**Arabidopsis thaliana At4g39150, AT4g39150/T22F8_50**

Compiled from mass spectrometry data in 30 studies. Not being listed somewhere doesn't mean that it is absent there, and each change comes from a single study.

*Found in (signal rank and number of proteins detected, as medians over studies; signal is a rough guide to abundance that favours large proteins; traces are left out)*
- root: rank 860 of 6600 (3 studies, 780 to 2000)
- shoot: rank 1400 of 5000 (2 studies, 1200 to 1700)
- rosette: rank 1100 of 2500 (1 study)
- leaf epidermis (Arabidopsis thaliana with Fusarium graminearum): rank 1600 of 3600 (1 study)
- seedling: rank 1800 of 4300 (11 studies, middle half 1400 to 2100)
- whole plant: rank 1900 of 4600 (5 studies, 1400 to 2100)
- leaf: rank 1600 of 3100 (5 studies, 1400 to 2000)
- mature pollen: rank 1900 of 3700 (1 study)
- seedling (Arabidopsis thaliana with Actinacidiphila cocklensis): rank 1600 of 2400 (1 study)
- leaf epidermis: rank 2100 of 3700 (1 study)
- seed: rank 3400 of 7800 (1 study)

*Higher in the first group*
- 8 h high light vs normal light — leaves of 5-week-old Arabidopsis thaliana Col-0 plants — 1.8x (n=4)
- 72 h vs 48 h after imbibition — seeds of Arabidopsis thaliana Col-0 — 4.6x (n=3)
- 150 mM NaCl for 2 days vs untreated, in Col-0 — seedlings of Arabidopsis thaliana Col-0 — 2.3x (n=3)

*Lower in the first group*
- nitrogen starvation vs control with nitrogen — Arabidopsis thaliana Col-0 plants — 2.9x (n=4)
- nitrogen starvation vs control with nitrogen, in atg5 knockout — Arabidopsis thaliana plants — 2.6x (n=4)
- carbon starvation vs control with carbon, in atg7 knockout — Arabidopsis thaliana plants — 1.7x (n=4)
- nitrogen starvation vs control with nitrogen, in atg7 knockout — Arabidopsis thaliana plants — 1.5x (n=4)

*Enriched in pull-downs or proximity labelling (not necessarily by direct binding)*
- SWP73A-YFP pull-down vs YFP-only control — anti-GFP pull-downs from three-week-old Arabidopsis thaliana plants — 2.2x (n=6)
- SWP73B-YFP pull-down vs YFP-only control — anti-GFP pull-downs from three-week-old Arabidopsis thaliana plants — 2.7x (n=6)

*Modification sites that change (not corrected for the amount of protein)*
- T331 phosphorylation (AT4G39150): phosphate vs phosphate-starved — Arabidopsis thaliana suspension cell cultures — 5.8x higher (n=4)